**Elmo1 Engulfment and cell motility protein 1 in Mus musculus**

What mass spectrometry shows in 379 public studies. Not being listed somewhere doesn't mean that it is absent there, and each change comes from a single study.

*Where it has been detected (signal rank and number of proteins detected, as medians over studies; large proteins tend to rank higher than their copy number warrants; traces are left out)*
  spleen T cells — #230 of 3300 (1 study)
  lung neutrophils — #280 of 4000 (2 studies, 270 to 300)
  naive CD8+ T cells — #340 of 4700 (2 studies, 290 to 390)
  preosteoclasts — #380 of 5600 (1 study)
  activated CD4+ T cells — #360 of 4600 (2 studies, 340 to 380)
  T cells — #380 of 5100 (4 studies, 240 to 920)
  spleen B cells — #420 of 5900 (2 studies, 410 to 430)
  N9 microglia — #450 of 6300 (1 study)
  microglia — #430 of 5600 (10 studies, middle half 360 to 790)
  monocytic MDSCs — #260 of 1900 (1 study)
  CD4+ T cells — #470 of 6100 (9 studies, middle half 300 to 900)
  AML cells — #460 of 5600 (1 study)
  dorsal root ganglion macrophages — #270 of 1900 (1 study)
  blood basophils — #390 of 3700 (1 study)
  bone marrow neutrophils — #400 of 3700 (4 studies, 280 to 500)
  immortalized macrophages — #400 of 3400 (2 studies, 360 to 430)
  lineage-negative bone marrow cells — #440 of 4000 (1 study)
  blood progenitor cells — #660 of 8300 (1 study)
  γδT17 cells — #580 of 6100 (1 study)
  naive CD4+ T cells — #440 of 3500 (4 studies, 120 to 470)
  activated B cells — #670 of 7800 (2 studies, 640 to 690)
  lymph node T cells — #650 of 7000 (1 study)
  peritoneal mast cells — #540 of 4700 (1 study)
  cultured microglia — #670 of 7000 (1 study)
  T-cell blasts — #520 of 4100 (1 study)
  Th2 cells — #700 of 7200 (2 studies, 600 to 810)
  B cells — #650 of 6000 (3 studies, 290 to 820)
  cytotoxic T cells — #680 of 6600 (5 studies, 500 to 730)
  CD8+ T cells — #690 of 6500 (15 studies, middle half 560 to 890)
  bone marrow monocytes — #550 of 4100 (1 study)
  bone marrow inflammatory monocytes — #710 of 6700 (1 study)
  spinal cord macrophages — #800 of 8400 (1 study)
  Th17 cells — #610 of 4600 (2 studies, 400 to 820)
  leukemia stem cells — #740 of 6100 (2 studies, 330 to 1100)
  blood myeloid cells — #750 of 6000 (1 study)
  natural killer cells — #650 of 4600 (2 studies, 330 to 970)
  splenic red pulp macrophages — #820 of 6400 (1 study)
  RAW264.7 cells (Mus musculus with Streptococcus suis) — #550 of 2800 (1 study)
  marginal zone B cells — #720 of 4900 (1 study)
  splenic marginal zone B cells — #730 of 4900 (1 study)
  alveolar macrophages — #670 of 4000 (1 study)
  forebrain — #930 of 7600 (1 study)
  podocytes — #650 of 3500 (1 study)
  MutuDC cells — #880 of 6400 (1 study)
  visceral adipose tissue — #1000 of 8700 (1 study)
  thymus — #980 of 7800 (3 studies, 960 to 1400)
  splenic CD4+ T cells — #480 of 1700 (1 study)
  peritoneal exudate cells — #820 of 4700 (1 study)
  glomeruli — #1200 of 9700 (1 study)
  hematopoietic progenitor cells — #970 of 6600 (1 study)
  bone marrow-derived macrophages — #710 of 3600 (13 studies, middle half 420 to 860)
  thalamus — #1100 of 8800 (1 study)
  synovial fluid — #540 of 2000 (1 study)
  mast cells — #1000 of 6600 (1 study)
  IMG microglial cells — #1100 of 7700 (2 studies, 820 to 1400)
  Hoxb8-derived neutrophils — #780 of 3900 (1 study)
  bone marrow pro/pre-B cells — #810 of 4200 (1 study)
  immortalized bone marrow-derived macrophages — #850 of 4400 (5 studies, 520 to 1100)
  Hoxb8-derived macrophages — #920 of 5100 (2 studies, 720 to 1100)
  activated splenocytes — #920 of 5000 (1 study)
  RAW264.7 cells — #970 of 5100 (4 studies, 720 to 1200)
  spleen — #1100 of 6300 (12 studies, middle half 550 to 1300)
  peritoneal macrophages — #1200 of 6800 (1 study)
  subcutaneous adipose tissue — #1400 of 8700 (1 study)
  osteoclasts — #920 of 3400 (1 study)
  liver-recruited macrophages — #1100 of 4600 (1 study)
  Ba/F3 cells — #1100 of 4900 (3 studies, 620 to 1200)
  Hoxb8 progenitor cells — #1100 of 4800 (1 study)
  bone marrow — #1100 of 4400 (4 studies, 660 to 1500)
  activated T cells — #790 of 2300 (1 study)
  BMA3.1A7 cells — #1200 of 5500 (1 study)
  pre-B cells — #920 of 3000 (2 studies, 770 to 1100)
  bone marrow-derived macrophages (Mus musculus with Mycobacterium avium) — #810 of 2100 (1 study)
  embryonic cerebral cortex — #1300 of 5300 (1 study)
  gonadal white adipocytes — #1600 of 7600 (1 study)
  J774A.1 cells — #1400 of 5900 (1 study)
  macrophages — #1400 of 5500 (2 studies, 970 to 1800)
  Hoxb8-FL cells — #970 of 2600 (1 study)
  BV-2 cells — #1600 of 6200 (3 studies, 1000 to 2700)
  lung — #1600 of 5700 (19 studies, middle half 1300 to 2000)
  preMegE bone marrow progenitors — #1400 of 4200 (1 study)
  cortical GFP-negative cells — #1400 of 3900 (2 studies, 1200 to 1600)
  hematopoietic stem cells — #850 of 1500 (3 studies, 500 to 960)
  spinal cord — #1600 of 5300 (2 studies, 1200 to 2000)
  bone marrow-derived dendritic cells — #1200 of 2900 (2 studies, 800 to 1600)
  LSK hematopoietic stem and progenitor cells — #880 of 1500 (1 study)
  fetal liver HSPCs — #1400 of 3800 (1 study)
  cerebral microvessels — #1100 of 2300 (1 study)
  brain endothelial cells — #1700 of 5500 (3 studies, 740 to 3200)
  bEnd.3 cells — #1700 of 5300 (2 studies, 1200 to 2200)
  calvaria — #1600 of 4600 (1 study)
  neural stem cells — #1600 of 4000 (1 study)
  cortex — #2000 of 6700 (1 study)
  brown adipose tissue — #2000 of 6600 (2 studies, 1900 to 2100)
  spermatogonia — #2200 of 7300 (1 study)
  striatum — #2000 of 5700 (7 studies, 140 to 2800)
  sublingual gland — #1700 of 3900 (1 study)
  forearm bone — #2100 of 6400 (1 study)
  inhibitory forebrain neurons — #1700 of 3800 (1 study)
  pelvis — #2200 of 6100 (1 study)
  kidney glomerulus — #2600 of 8800 (1 study)
  submandibular gland — #1700 of 3900 (1 study)
  femur — #2200 of 6200 (1 study)
  induced regulatory T cells — #1700 of 3800 (1 study)
  posterior presomitic mesoderm — #2500 of 7400 (1 study)
  hypothalamus — #2300 of 6200 (6 studies, 750 to 4200)
  bone marrow-derived dendritic cells (Mus musculus with Murine coronavirus) — #1500 of 2600 (1 study)
  preCFU-E bone marrow progenitors — #1900 of 4400 (1 study)
  frontal cortex — #2200 of 5400 (2 studies, 1700 to 2600)
  cerebral cortex — #2400 of 6700 (8 studies, middle half 2100 to 2900)
  diaphragm — #2400 of 6100 (1 study)
  dorsal root ganglion — #2400 of 6600 (2 studies, 1800 to 3100)
  cortical astrocytes — #2500 of 6500 (1 study)
  abscess interface (Mus musculus with Staphylococcus aureus) — #1400 of 2200 (1 study)
  brain — #2400 of 6000 (29 studies, middle half 2000 to 2800)
  heart left ventricle — #2200 of 5100 (1 study)
  lung tumor — #2200 of 5000 (2 studies, 1900 to 2400)
  glomerulus — #2200 of 5100 (4 studies, 1100 to 3900)
  colon (Mus musculus with Citrobacter rodentium) — #2200 of 4700 (1 study)
  anterior presomitic mesoderm — #2700 of 7500 (1 study)
  corpus callosum — #2300 of 5100 (2 studies, 2000 to 2500)
  somites — #2800 of 7500 (1 study)
  colon epithelial cells — #2700 of 6800 (3 studies, 2600 to 2700)
  midbrain — #2300 of 5100 (1 study)
  embryo head — #2800 of 7400 (1 study)
  NIH-3T3 cells — #2700 of 6800 (1 study)
  Purkinje cells — #1700 of 2600 (1 study)
  nucleus accumbens — #2400 of 5400 (1 study)
  intestinal crypts — #2100 of 3800 (2 studies)
  muscle — #2000 of 3500 (1 study)
  pluripotent stem cells — #2900 of 7000 (1 study)
  ileum — #2700 of 6100 (1 study)
  cardiomyocytes — #2500 of 5500 (1 study)
  skin — #2600 of 5500 (2 studies, 1600 to 3500)
  colon — #3100 of 8200 (4 studies, 2800 to 4000)
  small intestine — #2700 of 6000 (2 studies, 2400 to 3000)
  left ventricle — #2500 of 5100 (2 studies, 1700 to 3400)
  mini-oocytes — #2700 of 6000 (1 study)
  gastric epithelial cells — #2300 of 4400 (1 study)
  forepaw — #2100 of 3500 (1 study)
  sciatic nerve — #2400 of 4500 (3 studies, 1500 to 2700)
  spinal cord neural stem cells — #2700 of 5400 (1 study)
  spinal cord stem cell cultures — #2600 of 4900 (1 study)
  prefrontal cortex — #2800 of 5600 (4 studies, 1900 to 3500)
  jejunum — #3300 of 7600 (2 studies, 3100 to 3400)
  large intestine — #3200 of 7300 (1 study)
  cerebellum — #3000 of 6300 (6 studies, 2300 to 4100)
  spermatocytes — #3200 of 7000 (1 study)
  heart — #2700 of 4900 (8 studies, middle half 1900 to 3000)
  proximal colon — #3000 of 5900 (1 study)
  kidney — #3400 of 7900 (5 studies, 2500 to 4600)
  pancreatic cancer cells — #3300 of 7100 (1 study)
  cecum — #2600 of 4200 (1 study)
  iKras PDAC cells — #2800 of 5100 (1 study)
  hippocampus — #3100 of 6200 (16 studies, middle half 2700 to 3700)
  testis — #3200 of 6600 (6 studies, 1700 to 5400)
  astrocytes — #3300 of 6800 (2 studies, 2400 to 4300)
  skin fibroblasts — #3000 of 5400 (1 study)
  distal colon — #3200 of 6000 (1 study)
  glomerular endothelial cells — #2600 of 4000 (1 study)
  stomach — #3600 of 7700 (3 studies, 3100 to 3900)
  pancreatic islets — #3500 of 7000 (2 studies, 3000 to 4000)
  gastruloids — #3000 of 5000 (1 study)
  right atrium — #3100 of 5500 (2 studies)
  subcutaneous white adipose tissue — #3300 of 6100 (3 studies, 3200 to 3300)
  liver — #3500 of 6900 (14 studies, middle half 3100 to 3900)
  Hepa 1-6 cells — #3700 of 7800 (1 study)
  embryonic fibroblasts — #3400 of 6600 (4 studies, 2600 to 4500)
  epididymal white adipose tissue — #3300 of 6200 (3 studies, 1600 to 4200)
  ovary — #3600 of 6900 (2 studies, 2000 to 5100)
  lung adenocarcinoma cells — #3200 of 5500 (1 study)
  thoracic aorta — #3800 of 7900 (1 study)
  embryonic stem cells — #3300 of 5700 (10 studies, middle half 2900 to 3800)
  skeletal muscle — #3800 of 7500 (2 studies, 3400 to 4200)
  aorta — #3100 of 4800 (1 study)
  left atrium — #3200 of 5300 (2 studies, 3100 to 3300)
  late 2-cell embryo — #3200 of 5200 (2 studies, 2800 to 3600)
  gonadal adipose tissue — #3600 of 6400 (1 study)
  adipose tissue — #3700 of 6500 (1 study)
  embryo — #3500 of 5700 (1 study)
  right ventricle — #3300 of 5100 (1 study)
  late 1-cell embryo — #3400 of 5200 (2 studies)
  cortical neurons — #3800 of 6500 (4 studies, 2100 to 4100)
  intestine — #4200 of 7600 (3 studies, 2700 to 4800)
  intestinal epithelial cells — #4300 of 7300 (1 study)
  hepatoma cells — #5100 of 8600 (1 study)
  pancreas — #5300 of 7900 (1 study)
  fibroblasts — #5500 of 7900 (1 study)
  primary neurons — #6200 of 9200 (1 study)

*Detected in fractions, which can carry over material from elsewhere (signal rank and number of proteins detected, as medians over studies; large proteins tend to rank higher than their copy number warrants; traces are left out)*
  striatum, synaptosomes — #150 of 7800 (1 study)
  T-cell blasts, T-cell immunological synaptosomes — #180 of 3300 (1 study)
  J774 macrophages, light membranes — #180 of 3100 (1 study)
  splenic dendritic cells, plasma membrane — #130 of 1400 (1 study)
  splenic dendritic cells, intracellular compartment — #260 of 1500 (1 study)
  bone marrow, cytoplasm — #590 of 7300 (1 study)
  T-cell blasts, exosomes — #400 of 3100 (1 study)
  gonadal white adipocytes, culture medium — #590 of 6900 (1 study)
  bone marrow-derived macrophages, phagosomes — #380 of 2100 (1 study)
  spleen, integral membranes — #410 of 2200 (1 study)
  RAW264.7 cells, phagosomes — #530 of 2800 (1 study)
  induced regulatory T cells, cell surface — #500 of 2400 (1 study)
  brain, myelin — #380 of 1300 (2 studies, 300 to 460)
  bone marrow, membranes — #1100 of 8500 (1 study)
  brain, membranes — #910 of 3900 (2 studies, 710 to 1100)
  MH-S cells, extracellular vesicles — #960 of 4300 (1 study)
  brain and spinal cord, myelin — #1000 of 4400 (1 study)
  brain microvessels, microvascular fragments — #1500 of 9100 (1 study)
  bone marrow neutrophils, neutrophil extracellular traps — #1100 of 4600 (1 study)
  cerebral cortex, synaptoneurosomes — #2000 of 8600 (1 study)
  lung, nuclear extract — #1900 of 7400 (1 study)

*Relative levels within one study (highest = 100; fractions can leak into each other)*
  podocytes 100, glomerular endothelial cells 8, mesangial cells 5
  spleen 100, thymus 46, lung 3
  microglia 100, cultured microglia 48, BV-2 cells 5
  brain 100, kidney 52, liver 45
  bone marrow 100, spleen 83, lung 70, brain 47, down to kidney 7
  tectum 100, striatum 95, septum 75, frontal cortex 63, down to hippocampus 40

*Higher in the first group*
  FOXO inhibitor vs none, both with L-carnitine under mTOR inhibitor for 5 days, in single pre-implantation mouse embryos: 1.7-fold (n=5)
  Fa2h knockout vs wild type, at 13 months of age, in myelin purified from brains of mice: 1.3-fold (n=3)
  high-fat diet vs normal chow diet, in interscapular brown adipose tissue of mice: 1.3-fold (n=4)
  24 h of epiblast-like cell induction vs untreated, in mouse embryonic stem cells (E14TG2a) differentiated towards epiblast-like cells: 1.5-fold (n=4)
  48 h of epiblast-like cell induction vs untreated, in mouse embryonic stem cells (E14TG2a) differentiated towards epiblast-like cells: 2-fold (n=4)
  8 weeks high-fat diet vs 8 weeks regular chow, in epididymal visceral white adipose tissue of mice: quantified only in HFD 8 wk (n=5)
  4 weeks high-fat diet then 4 weeks chow vs 8 weeks regular chow, in epididymal visceral white adipose tissue of mice: quantified only in HFD then chow (n=5)
  48 h vs 0 h, in mouse embryonic stem cell-derived gastruloids: 1.7-fold (n=3)
  72 h vs 0 h, in mouse embryonic stem cell-derived gastruloids: 1.7-fold (n=3)
  96 h vs 0 h, in mouse embryonic stem cell-derived gastruloids: 1.8-fold (n=3)
  medium from Atg7 knockout adipocytes vs medium from wild type adipocytes, both on high-fat diet, in medium conditioned for 24 h by gonadal white adipose tissue adipocytes from high-fat-diet-fed mice: 1.6-fold (n=4)
  day 4 neutrophils vs day 0 progenitors, control cells, in neutrophils differentiated from mouse Hoxb8 cells for 4 days vs mouse Hoxb8 cell-derived progenitors, before differentiation: 1.8-fold (n=3)
  unilateral ureteral obstruction vs sham operation, in kidney of adult mice: quantified only in UUO (n=5)
  liver-specific Uox knockout vs control, in kidney of mice with hepatocyte-specific Uox deletion and control mice: 2-fold (n=6)
  CDAHFD vs regular chow, in liver of mice: 1.8-fold (n=6)
  CCl4 vs olive oil control, in liver of male C57BL/6 mice: 1.7-fold (n=3)
  hepatocyte Tsc1 knockout with RagA GTP vs wild type, in livers of adult female mice after 24 h fasting: 1.4-fold (n=4)
  hepatocyte-specific Atg7 knockout vs control, in cytoplasmic fraction of livers from 3-month-old C57BL/6 mice: 4.8-fold
  hepatocyte Atg7 knockout with p62 S351A vs control, in cytoplasmic fraction of livers from 3-month-old C57BL/6 mice: 2.8-fold
  fast food-mimicking diet vs low-fat diet, both at 22 °C for 24 weeks, in liver of adult male mice: 1.8-fold (n=6)
  4F mini-oocytes (day 21) vs in vivo fully grown oocytes, in oocyte-like cells (mini-oocytes) induced in culture from mouse embryonic stem cells vs fully grown oocytes collected from ovaries of mice: 2.4-fold (n=3)
  8F mini-oocytes (day 21) vs in vivo fully grown oocytes, in oocyte-like cells (mini-oocytes) induced in culture from mouse embryonic stem cells vs fully grown oocytes collected from ovaries of mice: 2.4-fold (n=3)
  cerulein-induced acute pancreatitis vs sham, in pancreas of mice: 2.2-fold (n=6)
  voluntary wheel running vs sedentary, female mice at ZT16, in quadriceps muscle of young mice: 2-fold (n=3)
  Pkp2 conditional knockout vs control, in right ventricle of mice: 1.6-fold (n=5)
  imiquimod with vehicle gel vs vehicle gel only, in back skin of adult mice: 2-fold (n=6)
  4 weeks vs 1 week of age, in spleen of C57BL/6J mice: 2.4-fold (n=10)

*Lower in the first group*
  LPS + IL-4 stimulation vs naive, in primary B cells from mouse lymph nodes, activated in culture: 1.7-fold (n=3)
  activated vs naive, in primary B cells from mouse lymph nodes: 1.7-fold (n=3)
  anti-CD40 + IL-4 (40 h) vs naive, in B cells purified from lymph nodes of adult C57BL/6 mice: 1.8-fold (n=3)
  anti-IgM (40 h) vs naive, in B cells purified from lymph nodes of adult C57BL/6 mice: 1.8-fold (n=3)
  anti-IgM + anti-CD40 (40 h) vs naive, in B cells purified from lymph nodes of adult C57BL/6 mice: 1.8-fold (n=3)
  anti-IgM + anti-CD40 + IL-4 (40 h) vs naive, in B cells purified from lymph nodes of adult C57BL/6 mice: 2.3-fold (n=3)
  anti-IgM + IL-4 (40 h) vs naive, in B cells purified from lymph nodes of adult C57BL/6 mice: 2.4-fold (n=3)
  CD3/CD28 stimulation for 48 h vs not stimulated, Foxk1 knockout, in CD8+ T cells from wild-type mice: 1.8-fold (n=4)
  high-fat diet-induced obesity vs chow-fed control, in inguinal white adipose tissue of adult male C57BL/6J mice: 1.7-fold (n=5)
  NPLC0393 vs no NPLC0393, both with CCl4, in liver of male C57BL/6 mice: 1.5-fold (n=3)
  lanifibranor (30 mg/kg, 21 days) vs vehicle, in liver of female Lal-/- (lysosomal acid lipase-deficient) mice: 1.7-fold (n=4)
  p62 T352A knock-in vs p62 wild type, both with hepatocyte Atg7 knockout, in cytoplasmic fraction of livers from 3-month-old C57BL/6 mice: 3.3-fold
  IFN-γ activation vs resting, in phagosomes isolated from RAW264.7 mouse macrophages: 2-fold (n=3)
  early pachytene vs zygotene spermatocytes, in sorted male germ cells from mouse testis: 1.7-fold (n=3)
  early diplotene vs late pachytene spermatocytes, in sorted male germ cells from mouse testis: 1.9-fold (n=3)
  cold (5 °C) vs thermoneutral (30 °C), 3 weeks, in subcutaneous white adipose tissue of male C57BL/6J mice: 1.7-fold (n=5)

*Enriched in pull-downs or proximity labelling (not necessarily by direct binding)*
  CD5-OST pull-down vs wild-type control pull-down, anti-CD3 and anti-CD4 stimulation for 30 s, in Strep-Tactin pull-downs from short-term expanded primary CD4+ T cells of mice: quantified only in CD5 30 s (n=3)

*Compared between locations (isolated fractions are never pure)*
  isolated brain endothelial cells vs full brain tissue, in Mus musculus: 2-fold higher (n=4)
  GFP-positive interneurons vs GFP-negative cells, both from sham mice, in Mus musculus: 4.5-fold lower (n=6)
  RFP-positive vs reporter-negative cells, in FACS-sorted cells from mouse embryonic stem cell-derived gastruloids: 2.7-fold higher (n=3)
  kidney vs brain, in Mus musculus: 3.2-fold lower (n=2)
  kidney vs brain, in Mus musculus: 1.9-fold lower (n=2)
  liver vs brain, in Mus musculus: 2.2-fold lower (n=2)
  lung vs liver, ZT7, in Mus musculus nuclear extract: 6.5-fold higher (n=3)
  lung vs liver, ZT10, in Mus musculus nuclear extract: 6-fold higher (n=3)
  sorted mast cells vs total peritoneal exudate cells, in Mus musculus: 1.6-fold higher (n=6)
  podocytes vs endothelial cells, in Mus musculus: 12-fold higher (n=5)
  preCFU-E vs preMegE, both wild type, in Mus musculus: 1.7-fold lower (n=3)
  right atrium vs right ventricle, in heart tissue of mice: 1.5-fold higher (n=3)
  TIS vs parental cell lysate, in Mus musculus T-cell blasts: 5.9-fold higher (n=3)
  exosomes vs parental cell lysate, in Mus musculus T-cell blasts: 3-fold higher (n=3)
  TIS vs parental cell lysate, in Mus musculus T-cell blasts: 9-fold higher (n=3)
  thymus vs spleen, in Mus musculus: 2.5-fold lower (n=3)

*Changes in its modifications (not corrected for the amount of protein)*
  S344 phosphorylation (Q8BPU7): insulin stimulation vs no insulin, both untreated, in 3T3-L1 adipocytes differentiated in culture from fibroblasts: 1.6-fold lower (n=4)
  S344 phosphorylation (Q8BPU7): JAK2 V617F vs wild-type JAK2, both untreated, in mouse Ba/F3 pro-B cells expressing JAK2: 3.7-fold higher (n=4)
  S344 phosphorylation (Q8BPU7): 450 mOsm/l medium vs 350 mOsm/l control, both at 37 °C, in quiescent primary lung fibroblasts from mice, grown to confluence in culture: 1.7-fold higher (n=2)
  S344 phosphorylation (Q8BPU7): low dose SKF vs vehicle, in striatum of mice: 3.8-fold lower (n=4)